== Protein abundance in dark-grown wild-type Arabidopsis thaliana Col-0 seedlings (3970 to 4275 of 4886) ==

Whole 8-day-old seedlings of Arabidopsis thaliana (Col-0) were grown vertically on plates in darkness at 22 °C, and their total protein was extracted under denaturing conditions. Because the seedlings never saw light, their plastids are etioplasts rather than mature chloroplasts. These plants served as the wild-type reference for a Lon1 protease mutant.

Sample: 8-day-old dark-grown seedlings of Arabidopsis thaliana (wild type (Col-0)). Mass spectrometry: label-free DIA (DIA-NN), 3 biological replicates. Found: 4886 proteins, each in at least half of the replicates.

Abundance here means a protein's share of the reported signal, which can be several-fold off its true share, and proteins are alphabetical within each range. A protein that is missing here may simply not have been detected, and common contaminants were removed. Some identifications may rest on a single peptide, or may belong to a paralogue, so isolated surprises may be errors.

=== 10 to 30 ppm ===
AAE2 (Isovalerate--CoA ligase AAE2) [Q9SEY5]
ACBP3 (Acyl-CoA-binding domain-containing protein 3) [Q9STX1]
ACP3 (Acyl carrier protein 3, chloroplastic) [P25702]
AHL (3',5'-bisphosphate nucleotidase AHL) [Q38945]
AHL26 (AT-hook motif nuclear-localized protein 26) [Q9SZ70]
ANX2/At5g24010/At5g59700/… (Receptor-like protein kinase ANXUR2) [Q3E8W4]
AP3M (AP-3 complex subunit mu) [F4I562]
APC8 (Anaphase-promoting complex subunit 8) [Q9STS3]
APT3 (Adenine phosphoribosyltransferase 3) [Q9SUW2]
ARASP2/ARASP (Probable membrane metalloprotease ARASP2, chloroplastic) [O23053]
ARPC3 (Actin-related protein 2/3 complex subunit 3) [Q1ECJ7]
ASG2 (Protein ALTERED SEED GERMINATION 2) [Q94BQ3]
At1g05910 (ATPase family AAA domain-containing protein At1g05910) [F4IAE9]
At1g64840 (F-box/kelch-repeat protein At1g64840) [Q9XIR1]
At1g71180 (Probable 3-hydroxyisobutyrate dehydrogenase-like 3, mitochondrial) [Q949M8]
At1g77540 (Acetyltransferase At1g77540) [Q9CAQ2]
At2g03480 (Probable methyltransferase PMT5) [Q3EC77]
At2g19490 (DNA repair protein recA homolog 3, mitochondrial) [Q9ZUP2]
At2g25620 (Probable protein phosphatase 2C 22) [Q9SLA1]
At2g37240 (Thioredoxin-like protein AAED1, chloroplastic) [Q9ZUU2]
At3g29680 (BAHD acyltransferase At3g29680) [Q9LRQ7]
At4g04670 (tRNA wybutosine-synthesizing protein 2/3/4) [Q8W4K1]
At4g08330 (Uncharacterized protein At4g08330, chloroplastic) [Q9STN5]
At4g16580 (Probable protein phosphatase 2C 55) [Q9SUK9]
At4g17486 (DeSI-like protein At4g17486) [Q93VG8]
At4g25220 (Putative glycerol-3-phosphate transporter 2) [Q9SB41]
At4g29360 (Glucan endo-1,3-beta-glucosidase 12) [Q8VYE5]
At5g26760 (Putative RNA polymerase II subunit B1 CTD phosphatase RPAP2 homolog) [F4K1B1]
At5g28460/At3g61520 (Pentatricopeptide repeat-containing protein At5g28460) [Q9LKU8]
At5g35735 (Cytochrome b561 and DOMON domain-containing protein At5g35735) [Q9FKH6]
At5g39840 (DExH-box ATP-dependent RNA helicase DExH18, mitochondrial) [F4KFV7]
At5g52970 (Thylakoid lumenal 15.0 kDa protein 2, chloroplastic) [Q9LVV5]
ATG11 (Autophagy-related protein 11) [Q9SUG7]
ATG18A (Autophagy-related protein 18a) [Q93VB2]
ATG6 (Beclin-1-like protein) [Q9M367]
ATI2 (ATG8-interacting protein 2) [Q8VY98]
ATJ10 (Chaperone protein dnaJ 10) [Q8GYX8]
ATPC2 (ATP synthase gamma chain 2, chloroplastic) [Q01909]
AUG3 (AUGMIN subunit 3) [Q0WQE7]
AUG6 (AUGMIN subunit 6) [Q94BP7]
BAG3 (BAG family molecular chaperone regulator 3) [Q9LYP4]
BAG4 (BAG family molecular chaperone regulator 4) [Q8RX71]
BCAT6 (Branched-chain-amino-acid aminotransferase 6) [Q9LPM9]
BEN1 (Protein BRI1-5 ENHANCED 1) [O22133]
bVPE (Vacuolar-processing enzyme beta-isozyme) [Q39044]
CaMKMT (Calmodulin-lysine N-methyltransferase) [F4JNX3]
CAR7 (Protein C2-DOMAIN ABA-RELATED 7) [Q9SSL1]
CBSDUF6 (DUF21 domain-containing protein At4g33700) [Q8VZI2]
CBSX2 (CBS domain-containing protein CBSX2, chloroplastic) [Q9C5D0]
CER26 (Protein ECERIFERUM 26) [Q9SVM9]
CFIS1 (Pre-mRNA cleavage factor Im 25 kDa subunit 1) [Q94AF0]
CIPK8 (CBL-interacting serine/threonine-protein kinase 8) [Q9STV4]
CKB1 (Casein kinase II subunit beta-1) [P40228]
CMT3 (DNA (cytosine-5)-methyltransferase CMT3) [Q94F88]
COG0212 (5-formyltetrahydrofolate cyclo-ligase-like protein COG0212) [Q9SRE0]
CRK2/CRK5/CRK3/… (CDPK-related kinase 2) [Q9LJL9]
CRK5/CRK6 (CDPK-related kinase 5) [Q9SCS2]
CST (Probable serine/threonine-protein kinase CST) [P27450]
CUV (Pre-mRNA-splicing factor ATP-dependent RNA helicase DEAH7) [F4K2E9]
CXE16 (Probable carboxylesterase 16) [Q8LED9]
CYCT1-5 (Cyclin-T1-5) [Q9FKE6]
CYP81F4 (Cytochrome P450 81F4) [Q9SZU1]
CYP84A1 (Cytochrome P450 84A1) [Q42600]
DAPB3 (Dihydrodipicolinate reductase-like protein CRR1, chloroplastic) [Q9FJ82]
DET2 (Steroid 5-alpha-reductase DET2) [Q38944]
DGP3 (DAR GTPase 3, chloroplastic) [Q8H1F6]
DYW7 (Pentatricopeptide repeat-containing protein At1g19720) [Q9FXH1]
ELP2 (Elongator complex protein 2) [F4I1S7]
EX1 (Protein EXECUTER 1, chloroplastic) [Q93YW0]
F6'H1 (Feruloyl CoA ortho-hydroxylase 1) [Q9LHN8]
FH16 (Formin-like protein 16) [Q9FF15]
FH7 (Formin-like protein 7) [Q9XIE0]
FHA2 (FHA domain-containing protein FHA2) [Q9SFV2]
FHY1 (Flavin mononucleotide hydrolase 1, chloroplatic) [Q84VZ1]
FMOGS-OX4/At1g12200/FMOGS-OX3 (Flavin-containing monooxygenase FMO GS-OX4) [Q93Y23]
FOLB1 (Dihydroneopterin aldolase 1) [Q9SF23]
FPP1 (Filament-like plant protein 1) [Q9CAP9]
FUT12 (Putative fucosyltransferase-like protein) [Q9FX97]
FUT7 (Probable fucosyltransferase 7) [Q9XI81]
GATA25 (GATA transcription factor 25) [Q9LRH6]
GCS1/GCS2 (Mannosyl-oligosaccharide glucosidase GCS1) [F4HTM3]
GDPDL6 (Glycerophosphodiester phosphodiesterase GDPDL6) [Q9FGT9]
GULLO5/GULLO2 (L-gulonolactone oxidase 5) [O81030]
HAB2 (Protein phosphatase 2C 7) [Q9LNP9]
HCS1 (Biotin--protein ligase 1, chloroplastic) [Q9SL92]
HHP1 (Heptahelical transmembrane protein 1) [Q93ZH9]
HMT3 (Homocysteine S-methyltransferase 3) [Q8LAX0]
HO2 (Probable inactive heme oxygenase 2, chloroplastic) [O48722]
HSCB (Iron-sulfur cluster co-chaperone protein HscB homolog) [Q8L7K4]
HST1 (Protein HASTY 1) [Q0WP44]
HVA22A (HVA22-like protein a) [Q9S7V4]
IMK2 (Probably inactive leucine-rich repeat receptor-like protein kinase IMK2) [Q9SCT4]
IRT1 (Fe(2+) transport protein 1) [Q38856]
IRX9H (Probable beta-1,4-xylosyltransferase IRX9H) [Q9SXC4]
ISCA (Iron-sulfur assembly protein IscA, chloroplastic) [Q9XIK3]
JMJ21 (Lysine-specific demethylase JMJ21) [Q9M9E8]
LCB2a/LCB2b (Long chain base biosynthesis protein 2a) [Q9LSZ9]
LPP1 (Lipid phosphate phosphatase 1) [Q9ZU49]
LSM3B/LSM3A (Sm-like protein LSM3B) [Q9C6K5]
MAF5 (Protein MADS AFFECTING FLOWERING 5) [Q683D7]
MAN6 (Mannan endo-1,4-beta-mannosidase 6) [Q9LZV3]
MAX2 (F-box protein MAX2) [Q9SIM9]
MED13 (Mediator of RNA polymerase II transcription subunit 13) [F4I096]
MED15A (Mediator of RNA polymerase II transcription subunit 15a) [F4I171]
MED25 (Mediator of RNA polymerase II transcription subunit 25) [Q7XYY2]
MMS19 (MMS19 nucleotide excision repair protein homolog) [Q0WVF8]
MORF1 (Multiple organellar RNA editing factor 1, mitochondrial) [O49429]
MORF3 (Multiple organellar RNA editing factor 3, mitochondrial) [Q84JZ6]
MTB (N6-adenosine-methyltransferase non-catalytic subunit MTB) [Q94AI4]
MTERF6 (Transcription termination factor MTERF6, chloroplastic/mitochondrial) [Q9SZL6]
NADK3 (NADH kinase) [Q500Y9]
ndhD (NAD(P)H-quinone oxidoreductase chain 4, chloroplastic) [A4QJY2]
NHL12/NHL1 (NDR1/HIN1-like protein 12) [Q9SJ54]
ORP1C/ORP1D (Oxysterol-binding protein-related protein 1C) [Q8L751]
P4H9 (Probable prolyl 4-hydroxylase 9) [Q8VZJ7]
PEPR1 (Leucine-rich repeat receptor-like protein kinase PEPR1) [Q9SSL9]
PER49/PER54/PER15 (Peroxidase 49) [O23237]
PGL1 (Probable 6-phosphogluconolactonase 1) [Q9LMX8]
PIMT1 (Protein-L-isoaspartate O-methyltransferase 1) [Q42539]
POT4 (Potassium transporter 4) [Q9LD18]
PPC6-1 (Probable protein phosphatase 2C 33) [Q9M8R7]
PPD7 (PsbP domain-containing protein 7, chloroplastic) [F4J7A7]
PPRD2 (Polyprenal reductase 2) [Q9SI62]
PUB41 (U-box domain-containing protein 41) [Q0WUF6]
RABA1E/RABA4C/RABA5E/… (Ras-related protein RABA1e) [O49513]
RDM4 (RNA-directed DNA methylation 4) [Q8GYP3]
RH42 (DEAD-box ATP-dependent RNA helicase 42) [Q8H0U8]
RH58 (DEAD-box ATP-dependent RNA helicase 58, chloroplastic) [Q3E9C3]
RLF (Cytochrome b5 domain-containing protein RLF) [Q9LXD1]
RNS1 (Ribonuclease 1) [P42813]
RPA2B (Replication protein A 32 kDa subunit B) [Q8LFJ8]
RPS15AE (Small ribosomal subunit protein uS8my) [Q9M0E0]
RUS6 (Protein root UVB sensitive 6) [Q93YU2]
SCPL48 (Serine carboxypeptidase-like 48) [Q56WF8]
SDH2-3 (Succinate dehydrogenase [ubiquinone] iron-sulfur subunit 3, mitochondrial) [Q9FJP9]
SDH4 (Succinate dehydrogenase subunit 4, mitochondrial) [Q941A0]
SDN3 (Small RNA degrading nuclease 3) [Q8RXK2]
SGS3 (Protein SUPPRESSOR OF GENE SILENCING 3) [Q9LDX1]
SHM7 (Serine hydroxymethyltransferase 7) [Q84WV0]
SHR (Protein SHORT-ROOT) [Q9SZF7]
SIRB (Sirohydrochlorin ferrochelatase, chloroplastic) [Q84JH7]
SLD1 (Delta(8)-fatty-acid desaturase 1) [Q9ZRP7]
SUVH1 (Histone-lysine N-methyltransferase, H3 lysine-9 specific SUVH1) [Q9FF80]
TBL16 (Protein trichome birefringence-like 16) [F4K5L5]
TBP1 (TATA-box-binding protein 1) [P28147]
TED7 (Protein TRACHEARY ELEMENT DIFFERENTIATION-RELATED 7) [Q9FI79]
TFIIA-S (Transcription initiation factor IIA subunit 2) [Q39236]
TGD1 (Protein TRIGALACTOSYLDIACYLGLYCEROL 1, chloroplastic) [Q8L4R0]
THA1 (Low-specificity L-threonine aldolase 1) [Q8RXU4]
THA8L (Protein THYLAKOID ASSEMBLY 8-like, chloroplastic) [Q9STF9]
TK1B (Thymidine kinase b) [F4KBF5]
TOC90 (Translocase of chloroplast 90, chloroplastic) [Q6S5G3]
TOM20-4 (Mitochondrial import receptor subunit TOM20-4) [P82805]
UGT71B1 (UDP-glycosyltransferase 71B1) [Q9LSY9]
UGT73B4/UGT73B5 (UDP-glycosyltransferase 73B4) [Q7Y232]
VAMP724 (Vesicle-associated membrane protein 724) [O23429]
VPS34 (Phosphatidylinositol 3-kinase VPS34) [P42339]
WIT2 (WPP domain-interacting tail-anchored protein 2) [A8MQR0]
YAK1 (Dual specificity protein kinase YAK1 homolog) [Q8RWH3]

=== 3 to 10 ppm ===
ABA4 (Protein ABA DEFICIENT 4, chloroplastic) [Q8LFP9]
ABC1K8 (Protein ACTIVITY OF BC1 COMPLEX KINASE 8, chloroplastic) [Q93Y08]
ADK (Adenylate kinase 1, chloroplastic) [Q9ZUU1]
AHL13 (AT-hook motif nuclear-localized protein 13) [Q940I0]
AIH (Agmatine deiminase) [Q8GWW7]
AIP2 (E3 ubiquitin-protein ligase AIP2) [Q8RXD3]
ALB4 (ALBINO3-like protein 1, chloroplastic) [Q9FYL3]
ALF4 (Aberrant root formation protein 4) [Q84VX3]
ALG11 (GDP-Man:Man(3)GlcNAc(2)-PP-Dol alpha-1,2-mannosyltransferase) [Q9XEE9]
APK2 (Adenylyl-sulfate kinase 2, chloroplastic) [O49196]
APY7 (Probable apyrase 7) [F4JSH1]
ARC3 (Protein ACCUMULATION AND REPLICATION OF CHLOROPLASTS 3, chloroplastic) [Q6F6B5]
ARL2 (ADP-ribosylation factor-like protein 2) [Q9ZPX1]
ASHR1 (Histone-lysine N-methyltransferase ASHR1) [Q7XJS0]
ASY2 (Meiosis-specific protein ASY2) [F4JTJ9]
At1g17200 (CASP-like protein 2A1) [Q8VZQ3]
At1g28600 (GDSL esterase/lipase At1g28600) [Q94F40]
At1g78180 (Probable mitochondrial adenine nucleotide transporter BTL2) [Q9C9R4]
At2g04740 (BTB/POZ domain-containing protein At2g04740) [Q9SJ85]
At2g32040 (Folate-biopterin transporter 1, chloroplastic) [Q9SKZ5]
At2g41040 (Uncharacterized methyltransferase At2g41040, chloroplastic) [Q0WPT7]
At2g43590 (Endochitinase At2g43590) [O24658]
At3g51950 (Zinc finger CCCH domain-containing protein 46) [Q9SV09]
At4g01130 (GDSL esterase/lipase At4g01130) [Q9M153]
At4g16563 (Probable aspartyl protease At4g16563) [Q940R4]
At4g30825 (Pentatricopeptide repeat-containing protein At4g30825, chloroplastic) [O65567]
At5g10900 (Serine/threonine-protein phosphatase 7 inactive homolog) [Q9LEV0]
At5g48800 (BTB/POZ domain-containing protein At5g48800) [Q9FKB6]
At5g58480 (Glucan endo-1,3-beta-glucosidase 9) [Q9FGH4]
At5g61530 (Uncharacterized Rho GTPase-activating protein At5g61530) [Q3E875]
At5g66910 (Probable disease resistance protein At5g66910) [Q9FKZ0]
ATJ16 (Chaperone protein dnaJ 16) [Q8VXV4]
BAM8 (Beta-amylase 8) [Q9FH80]
BCHB (BEACH domain-containing protein B) [F4I9T0]
BIA1 (BAHD acyltransferase BIA1) [O23393]
BIO3-BIO1 (Bifunctional dethiobiotin synthetase/7,8-diamino-pelargonic acid aminotransferase, mitochondrial) [B0F481]
BLOS2 (Biogenesis of lysosome-related organelles complex 1 subunit 2) [F4K657]
BSH (Chromatin structure-remodeling complex protein BSH) [P93045]
CEP3 (KDEL-tailed cysteine endopeptidase CEP3) [Q9STL5]
CER1 (Very-long-chain aldehyde decarbonylase CER1) [F4HVY0]
CLT1 (Protein CLT1, chloroplastic) [Q058P6]
COQ5 (2-methoxy-6-polyprenyl-1,4-benzoquinol methylase, mitochondrial) [Q9LVC8]
CRS2A (Chloroplastic group IIB intron splicing facilitator CRS2-A, chloroplastic) [Q9FKN4]
CRS2B (Chloroplastic group IIB intron splicing facilitator CRS2-B, chloroplastic) [Q9LF14]
CURT1C (Protein CURVATURE THYLAKOID 1C, chloroplastic) [Q9M812]
CYP59 (Peptidyl-prolyl cis-trans isomerase CYP59) [Q6Q151]
CYP63 (Peptidyl-prolyl cis-trans isomerase CYP63) [Q9LY75]
CYP71A16 (Cytochrome P450 71A16) [Q9FH66]
DDR4 (DDT domain-containing protein DDR4) [F4IDY7]
DTX46 (Protein DETOXIFICATION 46, chloroplastic) [Q8W4G3]
DUF5 (DUF724 domain-containing protein 5) [Q0WNB1]
EAP3 (Protein ENDOPLASMIC RETICULUM-ARRESTED PEN3) [Q9S7R7]
ELP4 (Elongator complex protein 4) [Q9C778]
ERD2B (ER lumen protein-retaining receptor B) [Q8VWI1]
EXO84C (Exocyst complex component EXO84C) [Q9SY60]
FAB1A (1-phosphatidylinositol-3-phosphate 5-kinase FAB1A) [Q0WUR5]
FDM1 (Factor of DNA methylation 1) [Q9S9P3]
FIP2 (Protein FIP2) [O23550]
FLZ14 (FCS-Like Zinc finger 14) [Q8GYX2]
G6PD4 (Inactive glucose-6-phosphate 1-dehydrogenase 4, chloroplastic) [Q93ZW0]
GALS1 (Galactan beta-1,4-galactosyltransferase GALS1) [O22807]
GCL2 (LanC-like protein GCL2) [Q8VZQ6]
GCN2 (eIF-2-alpha kinase GCN2) [Q9LX30]
GCP4 (Gamma-tubulin complex component 4) [Q9M350]
GLIP2 (GDSL esterase/lipase 2) [Q9SYF0]
GSTU10 (Glutathione S-transferase U10) [Q9CA57]
GTF2H2 (General transcription factor IIH subunit 2) [Q9ZVN9]
HAG1 (Histone acetyltransferase GCN5) [Q9AR19]
HAM1 (Histone acetyltransferase of the MYST family 1) [Q9FLF7]
HDA15 (Histone deacetylase 15) [Q8GXJ1]
HINT4 (Bifunctional adenosine 5'-phosphosulfate phosphorylase/adenylylsulfatase HINT4) [Q84VV6]
HSP23.6/HSP23.5 (23.6 kDa heat shock protein, mitochondrial) [Q96331]
HVA22F (HVA22-like protein f) [Q682H0]
HVT1 (DExH-box ATP-dependent RNA helicase DExH6) [F4INY4]
IMPA9 (Importin subunit alpha-9) [F4KF65]
KAO2 (Ent-kaurenoic acid oxidase 2) [Q9C5Y2]
KCS3/KCS12 (3-ketoacyl-CoA synthase 3) [Q9LQP8]
KIN5D (Kinesin-like protein KIN-5D) [Q9LZU5]
KPHMT1 (3-methyl-2-oxobutanoate hydroxymethyltransferase 1, mitochondrial) [O82357]
LCAT4 (Lecithin-cholesterol acyltransferase-like 4) [Q71N54]
LUG (Transcriptional corepressor LEUNIG) [Q9FUY2]
MED17 (Mediator of RNA polymerase II transcription subunit 17) [F4K460]
MED4 (Mediator of RNA polymerase II transcription subunit 4) [Q9LZ00]
MIEL1 (E3 ubiquitin-protein ligase MIEL1) [Q8VZK0]
MIOX2 (Inositol oxygenase 2) [O82200]
MNS4 (Alpha-mannosidase I MNS4) [Q9FG93]
MOS2 (Protein MOS2) [Q9C801]
MTPC1 (Metal tolerance protein C1) [Q8L725]
NAC052 (NAC domain containing protein 52) [Q9SQY0]
NAS4 (Probable nicotianamine synthase 4) [Q9C7X5]
NCER1/NCER2 (Neutral ceramidase 1) [F4HQM3]
NFYB1 (Nuclear transcription factor Y subunit B-1) [Q9SLG0]
NIFU2 (NifU-like protein 2, chloroplastic) [Q93W20]
NLP1 (Protein NLP1) [Q8H111]
NOC4 (Protein NUCLEOLAR COMPLEX ASSOCIATED 4) [F4IMH3]
NRPD4 (DNA-directed RNA polymerases IV and V subunit 4) [Q6DBA5]
NSI (GCN5-related N-acetyltransferase 2, chloroplastic) [Q7X9V3]
NTL9 (Protein NTM1-like 9) [F4JN35]
OBE4 (Protein OBERON 4) [Q84TI3]
OFUT35 (O-fucosyltransferase 35) [Q94BY4]
OR (Protein ORANGE, chloroplastic) [Q9FKF4]
OSCA1.4 (Hyperosmolality-gated Ca2+ permeable channel 1.4) [F4HYR3]
PCO4 (Plant cysteine oxidase 4) [Q9SJI9]
PERK8 (Proline-rich receptor-like protein kinase PERK8) [Q9FFW5]
PEX3-1 (Peroxisome biogenesis protein 3-1) [Q8LDG7]
PHYL2.2 (Phytolongin Phyl2.2) [Q9LVV3]
PILS2 (Protein PIN-LIKES 2) [Q9C999]
PILS5 (Protein PIN-LIKES 5) [Q9SHL8]
PLR3 (Probable pinoresinol-lariciresinol reductase 3) [O65679]
PME8 (Probable pectinesterase 8) [O23038]
PMR5 (Protein PMR5) [Q9LUZ6]
PRT1 (E3 ubiquitin-protein ligase PRT1) [Q8LBL5]
psaB (Photosystem I P700 chlorophyll a apoprotein A2) [A4QJT2]
psbB (Photosystem II CP47 reaction center protein) [A4QKV7]
PSBR (Photosystem II 10 kDa polypeptide, chloroplastic) [P27202]
PSS1 (CDP-diacylglycerol--serine O-phosphatidyltransferase 1) [F4HXY7]
PUP14 (Purine permease 14) [Q9FXH5]
RFC4 (Replication factor C subunit 4) [Q93ZX1]
RH27 (DEAD-box ATP-dependent RNA helicase 27) [Q9SB89]
RH32 (DEAD-box ATP-dependent RNA helicase 32) [Q9FFT9]
RUK (Serine/threonine-protein kinase RUNKEL) [F4JY37]
RUS1 (Protein root UVB sensitive 1, chloroplastic) [Q7X6P3]
SAT2 (Serine acetyltransferase 2) [Q8S895]
SBT2.1 (Subtilisin-like protease SBT2.1) [Q9SA75]
SCPL46 (Serine carboxypeptidase-like 46) [Q8VY01]
SDP1 (Triacylglycerol lipase SDP1) [Q9LZA6]
SIS8 (Probable serine/threonine-protein kinase SIS8) [Q9C9U5]
SMP1 (SEED MATURATION PROTEIN 1) [Q9LE44]
SPY (Probable UDP-N-acetylglucosamine--peptide N-acetylglucosaminyltransferase SPINDLY) [Q96301]
STR8 (Rhodanese-like domain-containing protein 8, chloroplastic) [F4I933]
TADA (tRNA(adenine(34)) deaminase, chloroplastic) [Q9S7I0]
TAF7 (Transcription initiation factor TFIID subunit 7) [B9DG24]
TFCC (Tubulin-folding cofactor C) [Q9SMR2]
THAS1 (Thalianol synthase 1) [Q9FI37]
THIC (Phosphomethylpyrimidine synthase, chloroplastic) [O82392]
THO1 (THO complex subunit 1) [Q93VM9]
UBP26 (Ubiquitin carboxyl-terminal hydrolase 26) [Q9SCJ9]
UGT71D1/UGT71D2 (UDP-glycosyltransferase 71D1) [O82383]
UGT76E11 (UDP-glycosyltransferase 76E11) [Q9SNB1]
UGT89A2 (UDP-glycosyltransferase 89A2) [Q9LZD8]
VP22-1/VP22-2 (Vacuolar protein sorting-associated protein 22 homolog 1) [Q5M759]
WAKL18/WAKL17 (Wall-associated receptor kinase-like 18) [Q0WNY5]
WDL1 (Protein WVD2-like 1) [Q8GYX9]
XERO1 (Dehydrin Xero 1) [P25863]
XTH24/XTH22/XTH23 (Xyloglucan endotransglucosylase/hydrolase protein 24) [P24806]
ycf3 (Photosystem I assembly protein Ycf3) [P61843]
ZFN2/At1g04990 (Zinc finger CCCH domain-containing protein 26) [O48772]